## ATP6V1B2 (Vacuolar proton pump subunit B), Sus scrofa

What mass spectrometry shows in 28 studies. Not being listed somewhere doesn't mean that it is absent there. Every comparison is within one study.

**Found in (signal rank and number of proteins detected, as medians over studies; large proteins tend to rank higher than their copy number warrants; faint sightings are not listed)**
  cerebral cortex: #90 of 4600 (1 study)
  caudate nucleus: #110 of 5100 (1 study)
  pituitary gland: #180 of 6400 (1 study)
  kidney: #220 of 3300 (1 study)
  oocytes: #220 of 1700 (1 study)
  peripheral blood mononuclear cells: #340 of 2800 (1 study)
  IPEC-J2 cells: #290 of 2000 (1 study)
  IPEC-J2 cells (Sus scrofa with Salmonella enterica): #370 of 2100 (1 study)
  pancreas: #730 of 6500 (2 studies, 600 to 870)
  pancreatic ductal organoids: #830 of 8300 (1 study)
  proximal colon: #620 of 3500 (1 study)
  cecum: #650 of 3500 (1 study)
  anterior pituitary cells: #920 of 6400 (1 study)
  airway leukocytes: #580 of 2400 (1 study)
  sperm: #480 of 1500 (2 studies, 410 to 540)
  lung: #860 of 4600 (1 study)
  lung lower lobe: #800 of 3200 (1 study)
  ileum: #820 of 3300 (1 study)
  duodenum: #880 of 3500 (1 study)
  sperm: #640 of 1700 (1 study)
  left ventricle: #1100 of 5000 (1 study)
  lung upper lobe: #870 of 2900 (1 study)
  liver: #1000 of 3700 (2 studies, 820 to 1200)
  lung: #1100 of 4200 (2 studies, 960 to 1200)
  jejunum: #980 of 3500 (1 study)
  right atrium: #1200 of 5200 (1 study)
  distal colon: #1000 of 3200 (1 study)
  left atrium: #1300 of 5200 (1 study)
  right ventricle: #1300 of 5000 (1 study)
  heart: #970 of 2400 (1 study)
  artery: #950 of 2100 (1 study)
  stomach pylorus: #1200 of 3000 (1 study)
  jejunum (Sus scrofa domesticus with Porcine epidemic diarrhea virus): #800 of 1300 (1 study)
  stomach fundus: #1100 of 2400 (1 study)
  jejunum: #840 of 1300 (1 study)
  endometrium: #1800 of 5100 (1 study)
  skeletal muscle: #1600 of 3000 (1 study)
  longissimus dorsi muscle: #2300 of 5100 (1 study)
  heart left ventricle: #2200 of 3500 (1 study)

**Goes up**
  skeletal muscle (tibialis cranialis) of 3.5-month-old pigs | Duchenne muscular dystrophy model (DMD exon 52 deletion) vs wild type | 1.5× (n=3)